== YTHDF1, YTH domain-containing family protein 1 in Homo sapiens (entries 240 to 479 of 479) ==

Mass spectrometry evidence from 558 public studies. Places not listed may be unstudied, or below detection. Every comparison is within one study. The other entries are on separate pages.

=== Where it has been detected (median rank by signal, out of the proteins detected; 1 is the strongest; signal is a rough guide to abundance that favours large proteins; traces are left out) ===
• TEX cells	rank 3700 of 6800 (1 study)
• PNT1A cells	rank 3300 of 5300 (1 study)
• SK-MEL-28 cells	rank 4700 of 11000 (1 study)
• SU.86.86 cells	rank 4000 of 7900 (1 study)
• KG-1 cells	rank 3500 of 6000 (1 study)
• KMS-34 cells	rank 3100 of 4700 (1 study)
• OCI-AML5 cells	rank 3500 of 5900 (1 study)
• glioblastoma cells	rank 3900 of 7200 (3 studies, 1200 to 5300)
• pericytes (Homo sapiens with Human immunodeficiency virus 1 with Severe acute respiratory syndrome coronavirus 2)	rank 3700 of 6500 (1 study)
• THP-1 cells (Homo sapiens with Semliki Forest virus)	rank 3200 of 4900 (1 study)
• iPSC-derived endothelial cells	rank 3800 of 6700 (1 study)
• osteosarcoma cells	rank 3900 of 7100 (1 study)
• DAOY cells	rank 3900 of 7000 (1 study)
• MRC-5 cells (Homo sapiens with Simian adenovirus Y25 with Severe acute respiratory syndrome coronavirus 2)	rank 3600 of 5900 (1 study)
• OVSAHO cells	rank 3300 of 5000 (1 study)
• cultured cancer cells	rank 4200 of 8300 (1 study)
• tumor	rank 3700 of 6200 (1 study)
• DLD-1 cells	rank 3200 of 4600 (5 studies, 1600 to 4600)
• KM12SM cells	rank 3800 of 6700 (1 study)
• pancreatic tumor	rank 4200 of 8200 (2 studies, 3700 to 4800)
• MIA PaCa-2 cells	rank 3700 of 6100 (7 studies, 2200 to 4900)
• MV4-11 cells	rank 4000 of 7400 (3 studies, 2400 to 4700)
• NB4 cells	rank 3600 of 6000 (1 study)
• AMO-1 cells	rank 3400 of 5300 (1 study)
• ovarian clear cell carcinoma cells	rank 3700 of 6100 (1 study)
• colon cancer cells	rank 3700 of 6100 (1 study)
• MRC-5 cells	rank 3600 of 5900 (1 study)
• EBC-1 cells	rank 3900 of 7100 (1 study)
• intestinal organoid monolayers (Homo sapiens with microbial community)	rank 3700 of 6300 (1 study)
• KBM-7 cells	rank 4100 of 7500 (1 study)
• HPAF-II cells	rank 3300 of 4900 (1 study)
• pericytes (Homo sapiens with Severe acute respiratory syndrome coronavirus 2)	rank 3800 of 6500 (1 study)
• gastric cancer cell lines	rank 4100 of 7500 (1 study)
• RS4;11 cells	rank 3600 of 5800 (1 study)
• bone marrow mesenchymal stem cells	rank 4000 of 7100 (1 study)
• fibroblasts	rank 4100 of 7300 (1 study)
• KM12C cells	rank 3900 of 6800 (1 study)
• OCI-AML3 cells	rank 3700 of 6000 (1 study)
• A549-ACE2 cells (Homo sapiens with Severe acute respiratory syndrome-related coronavirus)	rank 3600 of 5700 (1 study)
• bronchial epithelial cells (Homo sapiens with Severe acute respiratory syndrome coronavirus 2)	rank 3500 of 5400 (1 study)
• embryoid bodies	rank 4100 of 7200 (1 study)
• A549-ACE2 cells	rank 3600 of 5700 (1 study)
• CaOV3 cells	rank 3400 of 5000 (1 study)
• induced neurons	rank 4000 of 6900 (4 studies, 2000 to 5000)
• SNU-423 cells	rank 3900 of 6600 (1 study)
• kidney	rank 3900 of 6400 (1 study)
• brain microvascular endothelial cells	rank 3800 of 6300 (2 studies, 3000 to 4700)
• fibroblasts (Homo sapiens with Murine respirovirus)	rank 4100 of 7300 (1 study)
• LM3 cells	rank 3500 of 5300 (1 study)
• medulloblastoma tumor	rank 4400 of 8300 (1 study)
• HFFF-TERT fibroblasts (Homo sapiens with human cytomegalovirus)	rank 4100 of 7300 (1 study)
• neural stem cells	rank 4400 of 8400 (2 studies, 3600 to 5300)
• mesenchymal stem cells	rank 4100 of 7200 (2 studies, 3900 to 4400)
• D283 Med cells	rank 4800 of 9600 (1 study)
• medulloblastoma	rank 4300 of 7700 (2 studies, 4200 to 4400)
• PANC-1 cells	rank 4300 of 7800 (3 studies, 3600 to 4800)
• A375R cells	rank 3700 of 5600 (1 study)
• T cells	rank 3600 of 5300 (2 studies, 3500 to 3600)
• giant cell tumor of bone cells	rank 4100 of 7000 (1 study)
• Mono-Mac-6 cells	rank 3800 of 6000 (1 study)
• lung	rank 4900 of 9800 (2 studies, 4700 to 5000)
• Hep3B2.1-7 cells	rank 4000 of 6600 (1 study)
• GP2d cells	rank 3900 of 6200 (1 study)
• HFFF-TERT fibroblasts (Homo sapiens with Human betaherpesvirus 5)	rank 4200 of 7000 (2 studies, 3900 to 4400)
• tumor pericytes	rank 3700 of 5600 (1 study)
• OCI-AML2 cells	rank 3900 of 6100 (1 study)
• SKM-1 cells	rank 3900 of 6000 (1 study)
• breast	rank 3800 of 5900 (1 study)
• 1BR3-hTERT cells	rank 4300 of 7400 (1 study)
• MEG-01 cells	rank 4300 of 7300 (2 studies, 3900 to 4600)
• fibroblasts (Homo sapiens with human cytomegalovirus)	rank 4100 of 6600 (1 study)
• melanoma cells	rank 4300 of 7400 (1 study)
• BJ-5ta cells	rank 4000 of 6400 (1 study)
• hTERT RPE-1 cells	rank 4500 of 7800 (2 studies, 4300 to 4700)
• MDA-MB-468 cells	rank 4200 of 6700 (3 studies, 3100 to 4900)
• GAMG cells	rank 4200 of 7000 (2 studies, 3400 to 5100)
• LNCaP cells	rank 4100 of 6600 (3 studies, 3600 to 4200)
• CD4+ T cells	rank 4500 of 7700 (1 study)
• TT cells	rank 4600 of 8100 (1 study)
• PLB-985 cells	rank 3900 of 5900 (1 study)
• MM6 cells	rank 4000 of 5900 (1 study)
• A549 cells (Homo sapiens with Simian adenovirus Y25 with Severe acute respiratory syndrome coronavirus 2)	rank 4100 of 6400 (1 study)
• cultured adipocytes	rank 4000 of 6000 (1 study)
• breast tumor	rank 4200 of 6700 (1 study)
• blastocyst	rank 3900 of 5800 (1 study)
• iPSC-derived neural cells	rank 4700 of 8300 (1 study)
• JeKo-1 cells	rank 3800 of 5500 (1 study)
• pancreatic neuroendocrine neoplasm	rank 4300 of 7000 (1 study)
• A549-ACE2 cells (Homo sapiens with Severe acute respiratory syndrome coronavirus 2)	rank 4000 of 6000 (2 studies, 3700 to 4400)
• metastatic pancreatic ductal adenocarcinoma tumor	rank 4300 of 7000 (1 study)
• SIG-M5 cells	rank 4000 of 5800 (1 study)
• EGI-1 cells	rank 4000 of 5800 (1 study)
• umbilical vein endothelial cells	rank 4200 of 6200 (2 studies, 3900 to 4500)
• osteoblasts	rank 4500 of 7100 (1 study)
• iPSC-derived macrophages	rank 4500 of 7200 (2 studies, 3100 to 5900)
• HT-1080 cells	rank 4800 of 8200 (1 study)
• prefrontal cortex	rank 4900 of 8500 (1 study)
• SW1463 cells	rank 5000 of 8600 (1 study)
• microglia	rank 4600 of 7200 (1 study)
• kidney tubular epithelial cells	rank 5200 of 9200 (1 study)
• Ishikawa cells	rank 4500 of 6800 (1 study)
• jejunal enteroids	rank 4500 of 6700 (1 study)
• KYSE-270 cells	rank 5000 of 8300 (1 study)
• ovarian tumor	rank 4900 of 8100 (2 studies, 3700 to 6200)
• organotypic epidermis	rank 4500 of 6700 (1 study)
• HFFF-TERT fibroblasts (Homo sapiens with Vaccinia virus)	rank 4700 of 7200 (1 study)
• HFFF-TERT fibroblasts	rank 4600 of 7000 (1 study)
• RC-K8 cells	rank 4900 of 7800 (1 study)
• H441 cells	rank 4900 of 7700 (2 studies, 4700 to 5100)
• mobilized peripheral blood CD34+ cells	rank 5100 of 8300 (1 study)
• prostate cancer organoids	rank 4700 of 7100 (1 study)
• colon organoids	rank 4700 of 6800 (1 study)
• peripheral blood mononuclear cells	rank 4600 of 6600 (1 study)
• MEL202 R625G-DEG cells	rank 5100 of 7900 (1 study)
• NCI-H1568 cells	rank 4900 of 7200 (1 study)
• foreskin fibroblasts	rank 5000 of 7200 (1 study)
• leukemic stem/progenitor cells	rank 5300 of 7800 (1 study)
• lentoid bodies	rank 5600 of 8700 (1 study)

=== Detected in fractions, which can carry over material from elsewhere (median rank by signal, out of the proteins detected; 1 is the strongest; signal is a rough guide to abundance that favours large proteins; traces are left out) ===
• HEK293F cells, sucrose cushion pellet	rank 500 of 2000 (1 study)
• HEK293T cells, microsomes	rank 1100 of 5600 (1 study)
• fibroblasts, organelles (Homo sapiens with Murine respirovirus)	rank 1800 of 6700 (1 study)
• fibroblasts, organelles	rank 2000 of 6700 (1 study)

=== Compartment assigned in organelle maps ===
• ribosome	Flp-In 293 cells, iNeurons, CFBE41o- cells
• nucleus (UniProt gives cytoplasm and p-body)	U2OS cells, NCI-H1975 cells
• high-density nucleosol, including ribosome	HCC827 cells, NCI-H322 cells

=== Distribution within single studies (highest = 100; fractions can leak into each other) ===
• SK-BR-3 cells 100, MCF7 cells 92, HCC1937 cells 84, HCC1954 cells 75, down to BT-549 cells 52
• SUM149PT cells 100, BT-20 cells 93, MCF7 cells 93, MDA-MB-157 cells 80, down to HCC1419 cells 44
• HCC1599 cells 100, HCC2157 cells 96, MDA-MB-231 cells 72, MDA-MB-453 cells 67, down to BT-549 cells 51
• embryoid bodies 100, embryonic stem cells 90, foreskin fibroblasts 57
• SET-2 cells 100, KG-1a cells 90, UT-7 cells 89, ME-1 cells 75, down to ML-2 cells 21
• COR-L24 cells 100, SU.86.86 cells 76, TT cells 58, KYSE-270 cells 41
• U2OS cells 100, HCT116 cells 56, HEK293T cells 52, RPE1 cells 44
• HuH-6 cells 100, SNU-182 cells 79, HuH-1 cells 55, PH5CH hepatocytes 51, down to HLF cells 34
• SW1990 cells 100, MIA PaCa-2 cells 83, HPAC cells 59, AsPC-1 cells 39, down to PANC-1 cells 12
• Huh-6 cells 100, SNU-182 cells 79, PH5CM-LTb1 cells 74, PH5CH-LTm cells 60, down to HLF cells 34
• fractions of neural stem cells: cytosol 100, whole 91, nucleus 49

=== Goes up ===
• riboflavin-deficient vs 1 µM riboflavin medium, 144 h — human A375 melanoma cells — 1.9x (n=5)
• EBV infection (2 days) vs uninfected — primary B cells isolated from human peripheral blood and cultured — 1.4x (n=3)
• EBV infection (4 days) vs uninfected — primary B cells isolated from human peripheral blood and cultured — 1.3x (n=3)
• Httex1 72Q vs Httex1 16Q — urea-soluble insoluble fraction of human HEK293 cells transfected with huntingtin exon 1 constructs — 110x (n=3)
• Httex1 72Q-GFP vs GFP alone — urea-soluble insoluble fraction of human HEK293 cells transfected with huntingtin exon 1 constructs — 51x (n=3)
• Tim8b knockout vs wild type, both untreated — human HEK293 cells — 1.9x (n=3)
• iPSC 201B7 vs parental dermal fibroblasts — human induced pluripotent stem cells 201B7 vs human dermal fibroblasts HDF1388 in culture — 2.7x (n=3)
• day 4 of differentiation vs day 0 iPSCs — human Ff-I01 iPSCs differentiated into hepatocyte-like cells in 2D culture — 1.5x (n=2)
• 10 nM R1881 vs ethanol vehicle — human LNCaP cells grown in charcoal-stripped serum medium — 1.6x (n=3)
• 5 uM brequinar (7 days) vs DMSO — human PaTu-8902 pancreatic cancer cells — 1.4x (n=3)
• Semliki Forest virus infection vs mock — human THP-1 cells — 2.4x (n=4)

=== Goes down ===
• 22Rv1 prostate cancer cells vs benign RWPE-1 cells, both in MEM — human 22Rv1 prostate cancer cells vs human RWPE-1 benign prostate epithelial cells — 1.8x (n=3)
• prototypic OROV BeAn infection vs mock — brain organoids derived from human induced pluripotent stem cells — 2.1x (n=3)
• novel reassortant OROV infection vs mock — brain organoids derived from human induced pluripotent stem cells — 2.9x (n=3)
• doxycycline-induced EWSR1-FLI1 knockdown vs untreated — human CHLA-10 Ewing sarcoma cells with doxycycline-inducible EWSR1-FLI1 shRNA — 1.7x (n=3)
• DMAC1 knockout vs wild type — human HEK293T cells — 1.6x (n=3)
• Torin2 (24 h) vs DMSO — human HMC3 microglial cells — 1.6x (n=3)
• day 4 vs day 0 of neuronal differentiation — H9 human embryonic stem cells differentiating into induced neurons by NGN2 induction — 1.3x (n=2)
• day 6 vs day 0 of neuronal differentiation — H9 human embryonic stem cells differentiating into induced neurons by NGN2 induction — 1.3x (n=2)
• day 8 vs day 0 of neuronal differentiation — H9 human embryonic stem cells differentiating into induced neurons by NGN2 induction — 1.3x (n=2)
• day 10 vs day 0 of neuronal differentiation — H9 human embryonic stem cells differentiating into induced neurons by NGN2 induction — 1.4x (n=2)
• 9 days of differentiation vs undifferentiated iPSCs — human iPSC-derived NGN2-induced glial-free excitatory neurons (igNeurons) differentiated from iPSCs — 1.7x (n=3)
• day 40 neurons vs undifferentiated iPSCs — human iPSC-derived NGN2-induced glial-free excitatory neurons (igNeurons) differentiated from iPSCs — 2.1x (n=3)
• day 17 of differentiation vs day 0 — human induced pluripotent stem cells differentiated into keratinocytes in culture — 1.5x (n=5)
• day 7 of neuronal differentiation vs undifferentiated iPSCs — human KOLF2.1J iPSCs differentiated into neurons in culture — 1.7x (n=5)
• day 14 of neuronal differentiation vs undifferentiated iPSCs — human KOLF2.1J iPSCs differentiated into neurons in culture — 1.6x (n=5)
• day 21 of neuronal differentiation vs undifferentiated iPSCs — human KOLF2.1J iPSCs differentiated into neurons in culture — 1.8x (n=5)
• day 28 of neuronal differentiation vs undifferentiated iPSCs — human KOLF2.1J iPSCs differentiated into neurons in culture — 2x (n=5)
• day 3 vs day 0 of doxycycline-induced NGN3 differentiation — human NGN3-inducible iPSC-derived neurons (NGN3m line) differentiated in culture — 1.9x (n=3)
• day 17 of differentiation vs day 0 iPSCs — human Ff-I01 iPSCs differentiated into hepatocyte-like cells in 2D culture — 2.4x (n=2)
• day 21 of differentiation vs day 0 iPSCs — human Ff-I01 iPSCs differentiated into hepatocyte-like cells in 2D culture — 1.8x (n=3)
• basal-out suspension culture vs Matrigel culture, both in differentiation medium for 6 days — human jejunal enteroids derived from adult stem cells — 2.1x (n=4)
• LNCaP prostate cancer cells vs benign RWPE-1 cells, both in MEM — human LNCaP prostate cancer cells vs human RWPE-1 benign prostate epithelial cells — 1.5x (n=3)
• palbociclib (7 days) vs DMSO — serum-free culture medium of human MDA-MB-231 breast cancer cells — 1.5x (n=3)
• radioresistant vs parental (radiosensitive) — human MDA-MB-231 triple-negative breast cancer cells — 1.6x (n=3)
• day 59 duct-like organoids vs day 13 pancreatic progenitors — pancreatic cells differentiated in vitro from human embryonic stem cell line HUES8 — 1.4x (n=3)
• day 8 vs day 0 of neuronal induction, 2D culture — human ReNcell neural stem cells differentiated into neurons — 1.3x (n=2)
• day 18 vs day 0 of neuronal induction, 2D culture — human ReNcell neural stem cells differentiated into neurons — 1.4x (n=2)
• MVA infection (12 h) vs mock-infected (12 h) — PMA-differentiated human THP-1 macrophages — 1.4x (n=2)
• MVA infection with cytosine arabinoside (12 h) vs mock-infected (12 h) — PMA-differentiated human THP-1 macrophages — 1.3x (n=2)
• PMA-differentiated M0 macrophages vs undifferentiated THP-1 monocytes — PMA-differentiated human THP-1 macrophages vs human THP-1 cells — 2.1x (n=3)
• H2O2 (60 min) vs untreated — chromatin fraction of human U2OS cells — 1.5x (n=4)

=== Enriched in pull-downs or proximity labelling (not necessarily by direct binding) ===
• m6A-methylated ARE probe vs unmethylated probe — RNA probe (GGACU-UUAUU ARE motif) pull-downs from lysates of activated human T cells — 9.7x (n=4, technical repeats)
• m6A-methylated RRACH probe vs unmethylated probe — RNA probe (GGACU RRACH motif) pull-downs from lysates of activated human T cells — 27x (n=2, technical repeats)
• m6A-methylated TNF 3'UTR probe vs unmethylated probe — RNA probe (TNF 3'UTR sequence) pull-downs from lysates of activated human T cells — 14x (n=4, technical repeats)
• modified AMANZI A RNA pull-down vs sense control RNA pull-down — RNA pull-downs from nuclear extract of human cultured cells — 7.6x (n=3)
• wild-type (0 h) CK1α pull-down vs CK1α knockout — anti-CK1α immunoprecipitates from human cultured cells — 2.3x (n=4)
• wild-type (2 h) CK1α pull-down vs CK1α knockout — anti-CK1α immunoprecipitates from human cultured cells — 2.6x (n=4)
• BirA-ADAR1 p150 vs BirA-GFP, untreated — BioID proximity-labeling pull-downs from human Flp-In T-REx 293 cells — quantified only in p150 untreated (n=3)
• BirA-ADAR1 p150 vs BirA-GFP, both interferon alpha 2a treated — BioID proximity-labeling pull-downs from human Flp-In T-REx 293 cells — quantified only in p150 IFN (n=3)
• BirA-ADAR1 p150 vs BirA-GFP, both poly(I:C) treated — BioID proximity-labeling pull-downs from human Flp-In T-REx 293 cells — quantified only in p150 poly(I:C) (n=3)
• BirA-ADAR1 p150 EAA mutant vs BirA-GFP, both interferon alpha 2a treated — BioID proximity-labeling pull-downs from human Flp-In T-REx 293 cells — quantified only in p150 EAA IFN (n=3)
• BirA-ADAR1 p150 EAA mutant vs BirA-GFP, both poly(I:C) treated — BioID proximity-labeling pull-downs from human Flp-In T-REx 293 cells — quantified only in p150 EAA poly(I:C) (n=3)
• RNA1.2 sense probe vs antisense probe — lncRNA RAP-MS pull-downs from human foreskin fibroblasts lytically infected with HCMV Toledo — quantified only in RNA1.2 sense (n=2)
• GFP-METTL9 pull-down vs GFP alone — GFP-Trap pull-downs from human HEK-293 T-REx Flp-In cells — quantified only in GFP-METTL9 (n=3)
• BirA*-FLAG-HDLBP induced (doxycycline) vs uninduced, both with biotin — streptavidin pull-downs of biotinylated proteins from human HEK293 Flp-In T-REx cells carrying BirA*-FLAG-HDLBP — 2.5x (n=2)
• wild-type TTP-APEX2 pull-down vs GFP-APEX2 pull-down — streptavidin pull-downs of APEX2-labelled proteins from human HEK293 cells expressing APEX2-fused constructs — 2.6x (n=3)
• TurboID-RNF10 (24 h) pull-down vs TurboID-eGFP (6 h induction) pull-down — streptavidin pull-downs of biotinylated proteins from human HEK293 Flp-In cells expressing TurboID-RNF10 vs streptavidin pull-downs of biotinylated proteins from human HEK293 Flp-In cells expressing TurboID-eGFP — 5.1x (n=3)
• GlcNAz labeling vs no GlcNAz — GlcNAz click-chemistry pull-downs from human HEK293T cells — 5.7x (n=3)
• anti-SSBP1 antibody vs control IgG — antibody-guided proximity-labeling pull-downs from human HEK293T cells — 7.9x (n=3)
• anti-TOMM20 antibody vs control IgG — antibody-guided proximity-labeling pull-downs from human HEK293T cells — 9.9x (n=3)
• organic solvent extraction of cross-linked nucleic acid-protein complexes vs total cell lysate — human 293T cells — 3.4x (n=3)
• APEX2-SEC13 vs APEX2 alone, in parental cells — human 293T cells expressing APEX2 alone or APEX2-tagged ER exit site components — quantified only in PAR SEC13 (n=4)
• APEX2-SEC23B vs APEX2 alone, in parental cells — human 293T cells expressing APEX2 alone or APEX2-tagged ER exit site components — quantified only in PAR SEC23B (n=4)
• APEX2-SEC24A vs APEX2 alone, in parental cells — human 293T cells expressing APEX2 alone or APEX2-tagged ER exit site components — quantified only in PAR SEC24A (n=4)
• APEX2-SEC13 vs APEX2 alone, in TECPR2 mutant cells — human 293T cells expressing APEX2 alone or APEX2-tagged ER exit site components — quantified only in MUT SEC13 (n=4); this study has 2 more such comparisons
• BioID-Myc-EYA4 pull-down vs BioID-Myc alone — streptavidin pull-downs of biotinylated proteins from human HEK293T cells expressing BioID-Myc constructs — 4.3x (n=4)
• wild-type TTP-APEX2 pull-down vs GFP-APEX2 control — streptavidin pull-downs of APEX2-labelled proteins from doxycycline-induced human HEK293T cells expressing APEX2 fusion constructs — 2.9x (n=3)
• wild-type ZFP36L1-APEX2 pull-down vs GFP-APEX2 control — streptavidin pull-downs of APEX2-labelled proteins from human HEK293T cells expressing APEX2 fusion constructs — 2.1x (n=3)
• K1 anti-dsRNA antibody pull-down vs control — anti-dsRNA antibody pull-downs from human HEK293T cell lysate — quantified only in K1 antibody (n=4)
• HA-PRRC2B long pull-down vs HA-mCherry control — anti-HA pull-downs from human HEK293T cells transiently expressing HA-tagged proteins — quantified only in PRRC2B long (n=4)
• probe BG135 pull-down vs control beads — streptavidin bead pull-downs from lysate of human INA-6 myeloma cells — 2.8x (n=3)
• probe BG137 pull-down vs control beads — streptavidin bead pull-downs from lysate of human INA-6 myeloma cells — 7.8x (n=3)
• probe BG138 pull-down vs control beads — streptavidin bead pull-downs from lysate of human INA-6 myeloma cells — 4x (n=3)
• UltraID-MALT1 wild type vs UltraID-P2A-MALT1 control — streptavidin pull-downs of biotin-labelled proteins from MALT1-knockout Jurkat cells reconstituted with UltraID constructs — quantified only in UltraID-MALT1 wt (n=3)
• StcE E447D pull-down vs unenriched lysate — StcE E447D mucin pull-downs from human K562 leukemia cell lysate vs human K562 leukemia cell lysate — 21x (n=3)
• Ac4GalNAz-labelled pull-down vs vehicle (DMSO) pull-down — streptavidin pull-downs of newly synthesized extracellular matrix proteins from human NCI-H358 lung carcinoma cells grown in decellularized rat lung scaffolds — quantified only in scaffold Ac4GalNAz (n=3)
• Ac4GalNAz-labelled pull-down vs vehicle (DMSO) pull-down — streptavidin pull-downs of newly synthesized extracellular matrix proteins from human NCI-H358 lung carcinoma cell tumoroids — quantified only in tumoroid Ac4GalNAz (n=4)
• PPP4R3A-Venus vs Venus alone, V5 control cells, untreated — affinity purifications from human OVCAR5 cells — quantified only in V5 R3A (n=3)
• FOSL1 pull-down vs control IgG — anti-FOSL1 immunoprecipitates from in vitro differentiated human Th17 cells derived from umbilical cord blood naive CD4+ T cells — quantified only in FOSL1 IP (n=3)
• G3BP1-APEX vs NES-APEX pull-down, both with DMSO and arsenate stress — streptavidin pull-downs of APEX-biotinylated proteins from tetracycline-induced human U2OS cells under sodium arsenate stress — 3.7x (n=3)
• G3BP1-APEX vs NES-APEX pull-down, both with QUMA-1 and arsenate stress — streptavidin pull-downs of APEX-biotinylated proteins from tetracycline-induced human U2OS cells under sodium arsenate stress — 4.5x (n=4)
• MX2-TurboID fusion vs TurboID released from MX2 (T2A control), no interferon — streptavidin pull-downs of biotinylated proteins from human U87-MG cells expressing doxycycline-induced MX2 constructs with TurboID — 6.5x (n=4)
• MX2-TurboID fusion vs TurboID released from MX2 (T2A control), both infected with HSV-1 — streptavidin pull-downs of biotinylated proteins from human U87-MG cells expressing doxycycline-induced MX2 constructs with TurboID — 7.9x (n=4)

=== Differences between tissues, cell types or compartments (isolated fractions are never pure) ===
• foreskin fibroblasts vs H9 embryonic stem cells — Homo sapiens — 1.5x lower (n=3)
• foreskin fibroblasts vs HS980 embryonic stem cells — Homo sapiens — 1.5x lower (n=3)
• nucleus vs whole cell input — human neural stem cells — 1.8x lower (n=4)
• nucleus vs cytosol — human neural stem cells — 2x lower (n=4)
• hSYN1::dTomato+ neurons vs SOX2::EGFP+ progenitors at day 40 — Homo sapiens — 1.4x higher (n=3)

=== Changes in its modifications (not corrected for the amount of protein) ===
• S182 phosphorylation (Q9BYJ9): 30 min anti-IgM stimulation vs unstimulated, both with DMSO solvent — human BL-2 Burkitt lymphoma cells — 1.9x higher (n=2)
• S182 phosphorylation (Q9BYJ9): vvDD-IL2 vaccinia virus infection vs mock — human PANC-1 pancreatic carcinoma cells — 2.7x higher (n=4)
• S182 phosphorylation (Q9BYJ9): okadaic acid vs untreated — human retinal pigment epithelial cells — 4x higher (n=3)
• S2 phosphorylation (Q9BYJ9): vvDD-IL2 vaccinia virus infection vs mock — human PANC-1 pancreatic carcinoma cells — 4.2x higher (n=4)
• S2 and/or S5 and/or T8 phosphorylation (Q9BYJ9): okadaic acid vs untreated — human retinal pigment epithelial cells — 1.4x lower (n=3)
• S252 phosphorylation (Q9BYJ9): 30 min anti-IgM stimulation vs unstimulated, both with DMSO solvent — human BL-2 Burkitt lymphoma cells — 1.6x higher (n=2)
• S252 phosphorylation (Q9BYJ9): 10% serum (10 min) vs untreated — human ML-1 cells — 3.8x higher (n=4)
• S291 phosphorylation (Q9BYJ9): 10% serum (10 min) vs untreated — human HaCaT cells — 1.8x lower (n=4)
• S341 phosphorylation (Q9BYJ9): vvDD-IL2 vaccinia virus infection vs mock — human PANC-1 pancreatic carcinoma cells — 2.4x higher (n=4)
• S348 phosphorylation (Q9BYJ9): vincristine vs untreated — human BE(2)-C MYCN-amplified neuroblastoma cells — 2.5x higher (n=3)
• S348 phosphorylation (Q9BYJ9): vvDD-IL2 vaccinia virus infection vs mock — human PANC-1 pancreatic carcinoma cells — 1.5x higher (n=4)
• S350 phosphorylation (Q9BYJ9): cisplatin for 24 h vs untreated, V5-CT45 cells — human OVCAR5 ovarian cancer cells — 1.9x higher (n=4)
• S350 phosphorylation (Q9BYJ9): LB-100 (4 µM, 12 h) vs untreated — human SW-480 colorectal adenocarcinoma cells — 1.9x higher (n=4)
• S376 phosphorylation (Q9BYJ9): vvDD-IL2 vaccinia virus infection vs mock — human PANC-1 pancreatic carcinoma cells — 6.8x higher (n=4)
• T8 phosphorylation (Q9BYJ9): vvDD-IL2 vaccinia virus infection vs mock — human PANC-1 pancreatic carcinoma cells — 3.7x higher (n=4)